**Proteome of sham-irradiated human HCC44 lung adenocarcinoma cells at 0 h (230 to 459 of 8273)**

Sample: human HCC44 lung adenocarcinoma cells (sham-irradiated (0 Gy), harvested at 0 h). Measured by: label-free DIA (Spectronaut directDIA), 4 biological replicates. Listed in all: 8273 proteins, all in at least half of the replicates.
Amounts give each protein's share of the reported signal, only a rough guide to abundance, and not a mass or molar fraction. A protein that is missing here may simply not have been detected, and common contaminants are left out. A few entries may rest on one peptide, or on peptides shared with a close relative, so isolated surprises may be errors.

Rank	Symbol	Description	Abundance (%)	Seen in
230	RAB11B	Ras-related protein Rab-11B	0.08	4/4
231	SEPTIN9	Septin-9	0.08	4/4
232	ALDH18A1	Delta-1-pyrroline-5-carboxylate synthase	0.079	4/4
233	IMMT	MICOS complex subunit MIC60	0.079	4/4
234	GRPEL1	GrpE protein homolog 1, mitochondrial	0.078	4/4
235	TPI1	Triosephosphate isomerase	0.077	4/4
236	ACTN1	Alpha-actinin-1	0.077	4/4
237	EIF5A	Eukaryotic translation initiation factor 5A-1	0.077	4/4
238	APMAP	Adipocyte plasma membrane-associated protein	0.077	4/4
239	RPL21	Large ribosomal subunit protein eL21	0.077	4/4
240	PRDX2	Peroxiredoxin-2	0.076	4/4
241	HNRNPR	Heterogeneous nuclear ribonucleoprotein R	0.076	4/4
242	RPS10	Small ribosomal subunit protein eS10	0.076	4/4
243	ATP5ME	ATP synthase F(0) complex subunit e, mitochondrial	0.076	4/4
244	SLC25A24	Mitochondrial adenyl nucleotide antiporter SLC25A24	0.076	4/4
245	GNAS	Guanine nucleotide-binding protein G(s) subunit alpha isoforms short	0.075	4/4
246	NQO1	NAD(P)H dehydrogenase [quinone] 1	0.075	4/4
247	RPL15	Large ribosomal subunit protein eL15	0.074	4/4
248	HNRNPL	Heterogeneous nuclear ribonucleoprotein L	0.074	4/4
249	CHCHD3	MICOS complex subunit MIC19	0.074	4/4
250	CLIC1	Chloride intracellular channel protein 1	0.074	4/4
251	TUBB	Tubulin beta chain	0.074	4/4
252	TKT	Transketolase	0.073	4/4
253	ATP1B3	Sodium/potassium-transporting ATPase subunit beta-3	0.073	4/4
254	ATP5PB	ATP synthase peripheral stalk subunit b, mitochondrial	0.073	4/4
255	TCP1	T-complex protein 1 subunit alpha	0.073	4/4
256	UCHL1	Ubiquitin carboxyl-terminal hydrolase isozyme L1	0.072	4/4
257	SPTBN1	Spectrin beta chain, non-erythrocytic 1	0.072	4/4
258	DDX39B	Spliceosome RNA helicase DDX39B	0.072	4/4
259	ETFA	Electron transfer flavoprotein subunit alpha, mitochondrial	0.072	4/4
260	PTBP1	Polypyrimidine tract-binding protein 1	0.071	4/4
261	HNRNPH1	Heterogeneous nuclear ribonucleoprotein H	0.071	4/4
262	RTN4	Reticulon-4	0.071	4/4
263	ACAA2	3-ketoacyl-CoA thiolase, mitochondrial	0.07	4/4
264	HSPA1L	Heat shock 70 kDa protein 1-like	0.07	4/4
265	CCT3	T-complex protein 1 subunit gamma	0.07	4/4
266	SEC22B	Vesicle-trafficking protein SEC22b	0.07	4/4
267	VIRMA	Protein virilizer homolog	0.07	4/4
268	COLGALT1	Procollagen galactosyltransferase 1	0.069	4/4
269	TAF15	TATA-binding protein-associated factor 2N	0.069	4/4
270	BUB3	Mitotic checkpoint protein BUB3	0.069	4/4
271	ATP5MK	ATP synthase F(0) complex subunit k, mitochondrial	0.068	4/4
272	PLEC	Plectin	0.068	4/4
273	RPS27L	Ribosomal protein eS27-like	0.068	4/4
274	RAB1A	Ras-related protein Rab-1A	0.068	4/4
275	DPYSL3	Dihydropyrimidinase-related protein 3	0.067	4/4
276	AIFM1	Apoptosis-inducing factor 1, mitochondrial	0.067	4/4
277	CCT6A	T-complex protein 1 subunit zeta	0.067	4/4
278	HDLBP	High density lipoprotein binding protein	0.067	4/4
279	COX6B1	Cytochrome c oxidase subunit 6B1	0.066	4/4
280	HMGA1	High mobility group protein HMG-I/HMG-Y	0.065	4/4
281	STOML2	Stomatin-like protein 2, mitochondrial	0.065	4/4
282	YWHAZ	14-3-3 protein zeta/delta	0.065	4/4
283	SNRPA1	U2 small nuclear ribonucleoprotein A'	0.065	4/4
284	GRSF1	G-rich sequence factor 1	0.065	4/4
285	VCP	Transitional endoplasmic reticulum ATPase	0.065	4/4
286	AKR1B1	Aldo-keto reductase family 1 member B1	0.065	4/4
287	RPL11	Large ribosomal subunit protein uL5	0.064	4/4
288	UQCRC2	Cytochrome b-c1 complex subunit 2, mitochondrial	0.064	4/4
289	DLAT	Dihydrolipoyllysine-residue acetyltransferase component of pyruvate dehydrogenase complex, mitochondrial	0.064	4/4
290	RAB13	Ras-related protein Rab-13	0.063	4/4
291	G3BP1	Ras GTPase-activating protein-binding protein 1	0.063	4/4
292	TMPO	Lamina-associated polypeptide 2, isoforms beta/gamma	0.063	4/4
293	SERPINH1	Serpin H1	0.063	4/4
294	MRPL12	Large ribosomal subunit protein bL12m	0.062	4/4
295	SUMO2	Small ubiquitin-related modifier 2	0.062	4/4
296	SLC7A5	Large neutral amino acids transporter small subunit 1	0.062	4/4
297	ERO1A	ERO1-like protein alpha	0.062	4/4
298	APEX1	DNA repair nuclease/redox regulator APEX1	0.061	4/4
299	16		0.061	4/4
300	UQCR10	Cytochrome b-c1 complex subunit 9	0.061	4/4
301	MYOF	Myoferlin	0.061	4/4
302	SYNCRIP	Heterogeneous nuclear ribonucleoprotein Q	0.06	4/4
303	PABPC4	Polyadenylate-binding protein 4	0.06	4/4
304	ANXA6	Annexin A6	0.06	4/4
305	UQCRFS1	Cytochrome b-c1 complex subunit Rieske, mitochondrial	0.06	4/4
306	NACA	Nascent polypeptide-associated complex subunit alpha, muscle-specific form	0.059	4/4
307	RDH11	Retinol dehydrogenase 11	0.059	4/4
308	SNRPD2	Small nuclear ribonucleoprotein Sm D2	0.058	4/4
309	EIF4H	Eukaryotic translation initiation factor 4H	0.058	4/4
310	ATP5F1D	ATP synthase F(1) complex subunit delta, mitochondrial	0.058	4/4
311	TMEM109	Voltage-gated monoatomic cation channel TMEM109	0.058	4/4
312	SELENBP1	Methanethiol oxidase	0.057	3/4
313	SERBP1	SERPINE1 mRNA-binding protein 1	0.057	4/4
314	PGRMC2	Membrane-associated progesterone receptor component 2	0.057	4/4
315	XRCC5	X-ray repair cross-complementing protein 5	0.056	4/4
316	CCT8	T-complex protein 1 subunit theta	0.056	4/4
317	LAMP2	Lysosome-associated membrane glycoprotein 2	0.056	4/4
318	RPL36A	Large ribosomal subunit protein eL42	0.056	4/4
319	RAB2A	Ras-related protein Rab-2A	0.056	4/4
320	SFXN1	Sideroflexin-1	0.056	4/4
321	RPS27A	Ubiquitin-ribosomal protein eS31 fusion protein	0.055	4/4
322	TIMM50	Mitochondrial import inner membrane translocase subunit TIM50	0.055	4/4
323	MPDU1	Mannose-P-dolichol utilization defect 1 protein	0.055	4/4
324	KRT7	Keratin, type II cytoskeletal 7	0.055	4/4
325	OGDH	2-oxoglutarate dehydrogenase complex component E1	0.055	4/4
326	ASPH	Aspartyl/asparaginyl beta-hydroxylase	0.055	4/4
327	CD151	CD151 antigen	0.054	4/4
328	PARP1	Poly [ADP-ribose] polymerase 1	0.054	4/4
329	TOMM70	Mitochondrial import receptor subunit TOM70	0.054	4/4
330	COX6C	Cytochrome c oxidase subunit 6C	0.054	4/4
331	RBBP7	Histone-binding protein RBBP7	0.054	4/4
332	EIF2S1	Eukaryotic translation initiation factor 2 subunit 1	0.054	4/4
333	PRDX6	Peroxiredoxin-6	0.053	4/4
334	LMAN2	Vesicular integral-membrane protein VIP36	0.053	4/4
335	CLTC	Clathrin heavy chain 1	0.053	4/4
336	ITGA3	Integrin alpha-3	0.053	4/4
337	SEPTIN7	Septin-7	0.053	4/4
338	ANXA5	Annexin A5	0.053	4/4
339	MRPS2	Small ribosomal subunit protein uS2m	0.053	4/4
340	PDCD6	Programmed cell death protein 6	0.053	4/4
341	ALDH3A2	Aldehyde dehydrogenase family 3 member A2	0.052	4/4
342	U2AF1	Splicing factor U2AF 35 kDa subunit	0.052	4/4
343	SEC11A	Signal peptidase complex catalytic subunit SEC11A	0.052	4/4
344	HSDL2	Hydroxysteroid dehydrogenase-like protein 2	0.052	4/4
345	PDHB	Pyruvate dehydrogenase E1 component subunit beta, mitochondrial	0.052	4/4
346	VAT1	Synaptic vesicle membrane protein VAT-1 homolog	0.052	4/4
347	MRPS34	Small ribosomal subunit protein mS34	0.052	4/4
348	YBX3	Y-box-binding protein 3	0.051	4/4
349	AP2B1	AP-2 complex subunit beta	0.051	4/4
350	TMCO1	Calcium load-activated calcium channel	0.051	4/4
351	SLC25A11	Mitochondrial 2-oxoglutarate/malate carrier protein	0.051	4/4
352	UQCRC1	Cytochrome b-c1 complex subunit 1, mitochondrial	0.051	4/4
353	BASP1	Brain acid soluble protein 1	0.05	4/4
354	HSPA1A/HSPA1B	Heat shock 70 kDa protein 1A	0.05	4/4
355	MGST1	Microsomal glutathione S-transferase 1	0.05	4/4
356	CFL1	Cofilin-1	0.05	4/4
357	UQCRB	Cytochrome b-c1 complex subunit 7	0.05	4/4
358	GTF2I	General transcription factor II-I	0.049	4/4
359	CLPTM1L	Lipid scramblase CLPTM1L	0.049	4/4
360	DDX1	ATP-dependent RNA helicase DDX1	0.049	4/4
361	HSD17B4	Peroxisomal multifunctional enzyme type 2	0.049	4/4
362	AK2	Adenylate kinase 2, mitochondrial	0.049	4/4
363	DYNC1H1	Cytoplasmic dynein 1 heavy chain 1	0.049	4/4
364	LONP1	Lon protease homolog, mitochondrial	0.048	4/4
365	TPD52L2	Tumor protein D54	0.048	4/4
366	ECH1	Delta(3,5)-Delta(2,4)-dienoyl-CoA isomerase, mitochondrial	0.048	4/4
367	KPNB1	Importin subunit beta-1	0.048	4/4
368	TUBA1A	Tubulin alpha-1A chain	0.048	4/4
369	MRPL17	Large ribosomal subunit protein bL17m	0.048	4/4
370	RPL27A	Large ribosomal subunit protein uL15	0.048	4/4
371	EDF1	Endothelial differentiation-related factor 1	0.048	4/4
372	NOMO2	BOS complex subunit NOMO2	0.048	4/4
373	DHX9	ATP-dependent RNA helicase A	0.048	4/4
374	ZYX	Zyxin	0.048	4/4
375	DAD1	Dolichyl-diphosphooligosaccharide--protein glycosyltransferase subunit DAD1	0.048	4/4
376	TMX3	Protein disulfide-isomerase TMX3	0.047	4/4
377	VAV3	Vav guanine nucleotide exchange factor 3	0.047	4/4
378	TECR	Very-long-chain enoyl-CoA reductase	0.047	4/4
379	KTN1	Kinectin	0.047	4/4
380	FLNB	Filamin-B	0.047	4/4
381	FABP5	Fatty acid-binding protein 5	0.047	4/4
382	ERP44	Endoplasmic reticulum resident protein 44	0.047	4/4
383	OAT	Ornithine aminotransferase, mitochondrial	0.047	4/4
384	AFG3L2	Mitochondrial inner membrane m-AAA protease component AFG3L2	0.047	4/4
385	ACOT13	Acyl-coenzyme A thioesterase 13	0.047	4/4
386	FUS	RNA-binding protein FUS	0.047	4/4
387	PMPCB	Mitochondrial-processing peptidase subunit beta	0.046	4/4
388	SYPL1	Synaptophysin-like protein 1	0.046	4/4
389	NDUFA9	NADH dehydrogenase [ubiquinone] 1 alpha subcomplex subunit 9, mitochondrial	0.046	4/4
390	HNRNPD	Heterogeneous nuclear ribonucleoprotein D0	0.046	4/4
391	PSPC1	Paraspeckle component 1	0.046	4/4
392	RPL32	Large ribosomal subunit protein eL32	0.046	4/4
393	CD47	Leukocyte surface antigen CD47	0.046	4/4
394	GFM1	Elongation factor G, mitochondrial	0.046	4/4
395	LDHB	L-lactate dehydrogenase B chain	0.045	4/4
396	SSR1	Translocon-associated protein subunit alpha	0.045	4/4
397	RCC2	Protein RCC2	0.045	4/4
398	TXNDC12	Thioredoxin domain-containing protein 12	0.045	4/4
399	PAICS	Bifunctional phosphoribosylaminoimidazole carboxylase/phosphoribosylaminoimidazole succinocarboxamide synthetase	0.045	4/4
400	GLS	Glutaminase kidney isoform, mitochondrial	0.045	4/4
401	MOGS	Mannosyl-oligosaccharide glucosidase	0.045	4/4
402	ACTA1	Actin alpha 1, skeletal muscle	0.044	4/4
403	SRSF6	Serine/arginine-rich splicing factor 6	0.044	4/4
404	RUVBL2	RuvB-like 2	0.044	4/4
405	KMT2C	Histone-lysine N-methyltransferase 2C	0.044	4/4
406	ANPEP	Aminopeptidase N	0.044	4/4
407	RPL27	Large ribosomal subunit protein eL27	0.044	4/4
408	MTCH2	Mitochondrial carrier homolog 2	0.044	4/4
409	FARSB	Phenylalanine--tRNA ligase beta subunit	0.044	4/4
410	SPCS2	Signal peptidase complex subunit 2	0.043	4/4
411	MT-ATP6	ATP synthase F(0) complex subunit a	0.043	4/4
412	H1-5	Histone H1.5	0.043	4/4
413	ETF1	Eukaryotic peptide chain release factor subunit 1	0.043	4/4
414	ACADM	Medium-chain specific acyl-CoA dehydrogenase, mitochondrial	0.043	4/4
415	RCC1	Regulator of chromosome condensation	0.043	4/4
416	H0YHG0	DnaJ homolog subfamily C member 14	0.043	4/4
417	YWHAE	14-3-3 protein epsilon	0.043	4/4
418	DECR1	2,4-dienoyl-CoA reductase [(3E)-enoyl-CoA-producing], mitochondrial	0.043	4/4
419	AP2A1	AP-2 complex subunit alpha-1	0.042	4/4
420	NDUFB2	NADH dehydrogenase [ubiquinone] 1 beta subcomplex subunit 2, mitochondrial	0.042	4/4
421	ERLIN2	Erlin-2	0.042	4/4
422	SLC25A13	Electrogenic aspartate/glutamate antiporter SLC25A13, mitochondrial	0.042	4/4
423	SRPRB	Signal recognition particle receptor subunit beta	0.042	4/4
424	RPS7	Small ribosomal subunit protein eS7	0.041	4/4
425	ACSL4	Long-chain-fatty-acid--CoA ligase 4	0.041	4/4
426	ANXA11	Annexin A11	0.041	4/4
427	ALDH2	Aldehyde dehydrogenase, mitochondrial	0.041	4/4
428	HDAC2	Histone deacetylase 2	0.041	4/4
429	STT3B	Dolichyl-diphosphooligosaccharide--protein glycosyltransferase subunit STT3B	0.041	4/4
430	TARS1	Threonine--tRNA ligase 1, cytoplasmic	0.041	4/4
431	ARL6IP5	PRA1 family protein 3	0.041	4/4
432	HSD17B12	Very-long-chain 3-oxoacyl-CoA reductase	0.041	4/4
433	PGAM5	Serine/threonine-protein phosphatase PGAM5, mitochondrial	0.041	4/4
434	ME2	NAD-dependent malic enzyme, mitochondrial	0.041	4/4
435	AK3	GTP:AMP phosphotransferase AK3, mitochondrial	0.041	4/4
436	MYH1	Myosin-1	0.041	4/4
437	ELAC2	Zinc phosphodiesterase ELAC protein 2	0.041	4/4
438	MRPL45	Large ribosomal subunit protein mL45	0.041	4/4
439	ARHGAP10	Rho GTPase-activating protein 10	0.04	4/4
440	RPS29	Small ribosomal subunit protein uS14	0.04	4/4
441	ECHS1	Enoyl-CoA hydratase, mitochondrial	0.04	4/4
442	PLOD3	Multifunctional procollagen lysine hydroxylase and glycosyltransferase LH3	0.04	4/4
443	BAG2	BAG family molecular chaperone regulator 2	0.04	4/4
444	TRMT10C	tRNA methyltransferase 10 homolog C	0.04	4/4
445	ERP29	Endoplasmic reticulum resident protein 29	0.04	4/4
446	PLOD1	Procollagen-lysine,2-oxoglutarate 5-dioxygenase 1	0.04	4/4
447	SARNP	SAP domain-containing ribonucleoprotein	0.04	4/4
448	RPL39/RPL39P5	Large ribosomal subunit protein eL39	0.039	4/4
449	ATP5MG	ATP synthase F(0) complex subunit g, mitochondrial	0.039	4/4
450	RTCB	RNA-splicing ligase RtcB homolog	0.039	4/4
451	TOMM40	Mitochondrial import receptor subunit TOM40 homolog	0.039	4/4
452	RUVBL1	RuvB-like 1	0.039	4/4
453	NCEH1	Neutral cholesterol ester hydrolase 1	0.039	4/4
454	RPL29	Large ribosomal subunit protein eL29	0.039	4/4
455	DNAJC8	DnaJ homolog subfamily C member 8	0.039	4/4
456	EIF2S3	Eukaryotic translation initiation factor 2 subunit 3	0.039	4/4
457	DDX17	Probable ATP-dependent RNA helicase DDX17	0.039	4/4
458	DHCR7	7-dehydrocholesterol reductase	0.039	4/4
459	EPB41L2	Erythrocyte membrane protein band 4.1 like 2	0.039	4/4